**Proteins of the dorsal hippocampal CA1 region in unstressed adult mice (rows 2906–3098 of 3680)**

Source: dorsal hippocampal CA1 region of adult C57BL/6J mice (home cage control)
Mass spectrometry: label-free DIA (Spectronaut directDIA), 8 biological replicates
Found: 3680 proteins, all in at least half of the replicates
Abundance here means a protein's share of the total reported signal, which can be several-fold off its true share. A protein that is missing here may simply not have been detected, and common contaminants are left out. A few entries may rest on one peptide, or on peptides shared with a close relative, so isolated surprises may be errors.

rank	gene	share (ppm)	detected in
2906	Fam91a1	16	8/8
2907	Slc25a20	16	8/8
2908	Emc3	16	8/8
2909	Pten	16	8/8
2910	Rgs10	16	8/8
2911	Ube4b	16	8/8
2912	Eef1e1	16	8/8
2913	Lypd1	16	8/8
2914	Cdc42ep4	16	8/8
2915	Pnpt1	16	8/8
2916	Kifbp	16	8/8
2917	Tpr	16	8/8
2918	Serpini1	16	7/8
2919	Poldip3	16	8/8
2920	Esyt2	16	8/8
2921	Ttc38	16	8/8
2922	S100a16	16	8/8
2923	Zfand2b	16	8/8
2924	Crtac1	16	8/8
2925	Msi2	16	8/8
2926	Mrps18b	16	8/8
2927	Mrps9	16	8/8
2928	Emc7	16	8/8
2929	Mapk8	16	8/8
2930	Zfyve1	16	8/8
2931	Rps27a	15	8/8
2932	Cpne2	15	8/8
2933	Cdc5l	15	8/8
2934	Pam16	15	8/8
2935	Ttc19	15	8/8
2936	Zdhhc5	15	6/8
2937	Ankmy2	15	8/8
2938	Cacnb3	15	8/8
2939	Ago1	15	8/8
2940	Lpgat1	15	8/8
2941	Mrpl16	15	8/8
2942	Fgf1	15	8/8
2943	Ctps2	15	8/8
2944	Lrrc8c	15	8/8
2945	Btbd8	15	8/8
2946	Hspbp1	15	8/8
2947	Mark4	15	8/8
2948	Txn2	15	8/8
2949	Spart	15	8/8
2950	Supv3l1	15	8/8
2951	Gpsm1	15	8/8
2952	Uap1	15	8/8
2953	Kif3b	15	8/8
2954	Nlgn4l	15	8/8
2955	Tprkb	15	8/8
2956	Ankrd28	15	8/8
2957	Magi3	15	8/8
2958	Sars2	15	8/8
2959	Wnk2	15	8/8
2960	Lzts3	15	8/8
2961	Prkab2	15	8/8
2962	Chid1	15	8/8
2963	Myg1	15	8/8
2964	Ssrp1	15	8/8
2965	Get4	15	8/8
2966	Ccdc127	15	8/8
2967	Taco1	15	8/8
2968	Lman1	15	8/8
2969	Srprb	15	8/8
2970	Kpna4	15	8/8
2971	Bckdk	15	8/8
2972	Atox1	15	7/8
2973	Nrp1	15	8/8
2974	Ptpre	15	8/8
2975	Itsn2	15	8/8
2976	Elmod1	15	8/8
2977	Gpc4	15	8/8
2978	Selenof	15	8/8
2979	Lrrtm2	15	8/8
2980	Jph4	15	8/8
2981	Washc5	15	8/8
2982	Kpna6	15	8/8
2983	Ttyh3	15	8/8
2984	Wbp11	15	8/8
2985	Mast1	15	8/8
2986	Lnpep	15	8/8
2987	Thumpd1	15	8/8
2988	Cluh	15	8/8
2989	Ccs	15	8/8
2990	Ccdc136	14	8/8
2991	Tnc	14	8/8
2992	Pigs	14	8/8
2993	Tnpo1	14	8/8
2994	Cpne5	14	8/8
2995	Tnik	14	8/8
2996	Mrpl22	14	8/8
2997	Arhgap23	14	8/8
2998	Dhdh	14	8/8
2999	Habp4	14	8/8
3000	Stxbp6	14	8/8
3001	Ddi2	14	8/8
3002	Igsf9b	14	7/8
3003	Fbxo6	14	8/8
3004	Lrrc40	14	8/8
3005	Psme2	14	8/8
3006	Ntng1	14	8/8
3007	Slc4a1	14	8/8
3008	Edc4	14	8/8
3009	Chtop	14	8/8
3010	Bola1	14	8/8
3011	Fxr1	14	8/8
3012	Sorl1	14	8/8
3013	Dkk3	14	8/8
3014	Rapgefl1	14	8/8
3015	Nudcd1	14	8/8
3016	Rpl29	14	7/8
3017	Ubtf	14	8/8
3018	Agfg1	14	8/8
3019	Acox1	14	8/8
3020	Coq6	14	8/8
3021	Acot2	14	8/8
3022	Lamb2	14	8/8
3023	Mogs	14	8/8
3024	Parp1	14	8/8
3025	Uqcc2	14	8/8
3026	Ptpmt1	14	8/8
3027	Tex2	14	8/8
3028	Gprin3	14	8/8
3029	Armcx3	14	8/8
3030	Pfkfb2	14	7/8
3031	Ddn	14	8/8
3032	Mfsd6	14	8/8
3033	Fam114a2	14	8/8
3034	Eif3g	14	8/8
3035	Isoc1	14	8/8
3036	U2af1	14	8/8
3037	Ybx1	14	8/8
3038	Minpp1	14	8/8
3039	Rabgef1	14	8/8
3040	Rab11fip5	14	8/8
3041	Dock10	14	8/8
3042	Fam169a	14	8/8
3043	Znf428	14	8/8
3044	Shoc2	14	8/8
3045	Cbx5	14	8/8
3046	Hapln2	14	8/8
3047	Calu	14	8/8
3048	Tagln	14	8/8
3049	Arsa	14	8/8
3050	Ralb	14	7/8
3051	Actn2	14	8/8
3052	Washc4	14	8/8
3053	Tkfc	14	8/8
3054	Ptpn5	14	8/8
3055	Clpx	13	8/8
3056	Serpina1e	13	8/8
3057	Hddc2	13	8/8
3058	Rhot2	13	7/8
3059	Mark3	13	8/8
3060	Ptrh2	13	8/8
3061	Cdk18	13	8/8
3062	Mipep	13	8/8
3063	Dnajb5	13	8/8
3064	Scg3	13	8/8
3065	Ipo11	13	8/8
3066	Acads	13	8/8
3067	Trappc14	13	8/8
3068	Plxnb2	13	8/8
3069	Mars2	13	8/8
3070	Spast	13	8/8
3071	Mcat	13	8/8
3072	Nenf	13	8/8
3073	Osbpl2	13	8/8
3074	Cds1	13	7/8
3075	Cdk17	13	7/8
3076	Fbxo21	13	8/8
3077	Apip	13	8/8
3078	Cnot9	13	8/8
3079	Sestd1	13	8/8
3080	Commd9	13	8/8
3081	Ranbp9	13	8/8
3082	Znrd2	13	8/8
3083	Stk11	13	8/8
3084	Dkc1	13	8/8
3085	Camsap1	13	8/8
3086	Ube4a	13	8/8
3087	Ube2h	13	6/8
3088	Clcn6	13	8/8
3089	Lmbrd2	13	8/8
3090	Cad	13	8/8
3091	Olfm2	13	8/8
3092	Ugt8	13	8/8
3093	Fbxo3	13	6/8
3094	Zwint	13	8/8
3095	Pzp	13	8/8
3096	Nrdc	13	8/8
3097	Cops7b	13	8/8
3098	Noct	13	8/8